Rattus norvegicus Matrin-3 (AABR07004112.1)

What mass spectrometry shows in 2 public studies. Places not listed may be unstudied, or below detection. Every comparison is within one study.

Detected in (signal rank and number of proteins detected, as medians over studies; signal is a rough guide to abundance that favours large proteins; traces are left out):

bone marrow mesenchymal stromal cells | #1200 of 7300 (1 study)
kidney tubules | #1400 of 5900 (1 study)
glomerulus | #1500 of 6200 (1 study)